Title: rimP, Ribosome maturation factor RimP, Streptomyces coelicolor

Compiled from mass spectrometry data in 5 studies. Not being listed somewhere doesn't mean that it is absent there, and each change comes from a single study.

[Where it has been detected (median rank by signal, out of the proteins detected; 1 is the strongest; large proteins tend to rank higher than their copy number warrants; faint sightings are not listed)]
  cultured cells — rank 1000 of 1800 (3 studies, 720 to 1100)

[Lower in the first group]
  Streptomyces coelicolor colonies grown on SFM agar; strain 9H1A vs wild type: 1.6× (n=3)
  70S ribosome fractions from Streptomyces coelicolor A3(2) wblC deletion mutant cells vs 70S ribosome fractions from wild-type Streptomyces coelicolor A3(2) cells; wblC deletion vs wild type, both treated with tetracycline: 2.5× (n=4)